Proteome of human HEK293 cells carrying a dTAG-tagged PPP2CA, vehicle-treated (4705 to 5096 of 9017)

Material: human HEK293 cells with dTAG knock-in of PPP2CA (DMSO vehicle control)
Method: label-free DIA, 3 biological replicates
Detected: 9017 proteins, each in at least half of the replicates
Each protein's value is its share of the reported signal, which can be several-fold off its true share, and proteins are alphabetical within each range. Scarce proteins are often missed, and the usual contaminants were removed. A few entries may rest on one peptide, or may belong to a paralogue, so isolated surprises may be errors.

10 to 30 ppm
AAR2
ABCD1
ABL1
ACAP2
ACOT8
ACSS2
ADARB1
AHI1
AKAP9
ALG1
ALG13
ALG3
ALKBH3
AMBRA1
ANAPC10
ANKLE2
AP3S2
APOE
ARHGAP5
ARHGEF10
ARL5A/ARL5B
ASAP3
ASF1A
ASL
ATG4C
ATP13A3
ATP2C1
ATPAF2
ATR
ATXN1L
AVL9
BAG4
BAK1
BRAF
BRD7
BRPF1
BSDC1
BUB1
C1orf198
C2orf76
CAMKK1
CAMSAP1
CASC3
CBLL1
CBWD2
CBX6
CCNC
CCNH
CD276
CD99L2
CDH2
CDS1/CDS2
CELF2
CEP44
CERS5
CFAP36
CHCHD5
CHD2
CHM
CIT
CMTM3
CNNM3
CNOT8
COA4
COMMD3
COMMD5
COMMD8
COX11
COX20
CREG1
CSNK1G1/CSNK1G2/CSNK1G3
CTDNEP1
CTNNAL1
CTTNBP2NL
CWF19L2
CYFIP2
DCLRE1A
DDHD1
DDX11
DDX59
DENND4A
DENND6A
DHX35
DNAJB12
DNAJC1
DNMT3A/DNMT3B
DOCK11
DRAM2
DROSHA
DSN1
DST
DYNLT3
E2F4/E2F5
EDEM3
EDRF1
EGFR
ELK1
ELL
ELMO1/ELMO2
ELMO2
ELOF1
ELP4
ENOSF1
ENPEP
ENPP1
EPHA2/EPHA4/EPHA7/…
EPS8
ETNK1
EYA4
FAM171A2
FAM241B
FAM32A
FAR2
FBXL19
FBXO30
FBXO4
FBXO5
FBXW11
FCHO2
FDX2
FEM1A/FEM1C
FEM1B
FGD5
FNBP1
FOXC1
FOXK2
FPGS
G6PC3
GALT
GDPD1
GET1
GFER
GGACT
GHITM
GIT2
GJA1
GLCCI1
GM2A
GMEB1
GNG7
GNPAT
GOLGA7
GON7
GPS2
GRK6
HACD2
HDAC8
HDDC3
HEATR5B
HEATR6
HMBOX1
HOMER1
HOOK1
IFT140
IMPACT
INO80E
INPP4A
INTS12
IQGAP3
IRF3
ISCA2
JPH1
KAT6A
KCTD3
KDM2B
KIAA0319L
KIF18A/KIF18B
KIF1A/KIF1B
KIF5C
KIF7
KLF3
KLHL11
KMT2B
LEF1/TCF7L2
LHPP
LIN54
LIN9
LRCH2
LSR
MAD2L1BP
MAGEB2
MAN1A2
MAN2A1
MAPK8/MAPK9
MAPKAP1
MAPKAPK2
MARCHF5
MBD2
MCU
MEAF6
MEAK7
MED10
MED19
MED28
MED4
MED6
MED8
METTL15
METTL5
MID1
MLF2
MLST8
MOB3A
MRPL2
MRPL32
MRPS36
MRTFA/MRTFB
MTARC2
MTERF3
MTFR2
MTMR10
MUL1
MXRA7
MYO5A
MYSM1
NAA38
NAXD
NBAS
NCEH1
NCOR1
NCS1
NDRG2
NDUFV3
NEDD1
NFIA/NFIB
NIN
NISCH
NKIRAS2
NME2P1
NOCT
NOTCH2
NRBF2
NSL1
NSRP1
NUDT1
NUDT12
NUDT2
NUF2
ODR4
P3H4
PACC1
PALM
PARD3
PCGF3
PDPK1
PDZD11
PDZD8
PEX6
PHACTR4
PHF2/PHF8
PHKA2
PI4K2A
PIAS1/PIAS2
PIP4K2B
PIP4P1
PLEKHF2
PLXNA1/PLXNA2/PLXNA3
PML
POLB
POLE2
POLR1H
POLR2M
POMGNT2
PPP1R9A/PPP1R9B
PPP3CC
PRAMEF18/PRAMEF19/PRAMEF22
PRKD3
PTTG1
PUS7L
QPCTL
QPRT
RAD51
RAD54L2
RAPGEF6
RAPH1
RBPMS
RBSN
RCE1
REEP4
RIC8B
RICTOR
RIOX1
RIPK2
RNASEH1
RNF169
RP9
RPAP2
RPP21
RPP40
RPS6KB2
RSBN1L
RTN4IP1
RUFY3
RXRB
SATB2
SCARF2
SCRN3
SELENOS
SEPTIN4
SGSH
SIRT2
SLAIN1
SLC25A19
SLC27A5
SLC31A1
SLC35A3
SLC37A3
SLC7A2
SMG9
SMIM12
SMUG1
SNX15
SNX17
SNX30
SORT1
SPC25
SPTY2D1
SRA1
SRXN1
STEAP3
STK38L
STX18
STXBP4
SUPT20H
SYNRG
TAB2
TAB3
TAF7
TANC1
TAP1
TAX1BP3
TBC1D24
TBC1D9/TBC1D9B
TBPL1
TEAD4
TFAP4
TGS1
THBS1
TIMM17B
TLE4
TM9SF1
TMEM126A
TRMT13
TSEN15
TTC19
TTI2
TTL
TVP23B
TXNDC15
TXNIP
TYW5
UBIAD1
UBP1
UBR2
ULBP3
UNK
UQCR11
URGCP
USP1
USP45
UTP23
VANGL1
VEZT
VPS26C
VPS37A
VPS8
WAC
WDCP
WDR13
WDR45
WDR76
WDR81
WFS1
WRN
ZBTB21
ZCCHC17
ZCCHC4
ZFAND5
ZFX/ZFY
ZFYVE21
ZGPAT
ZKSCAN1
ZMAT2
ZMYND8
ZNF143
ZNF281
ZNF362
ZNF629
ZNF740
ZNF800
ZNF830
ZWILCH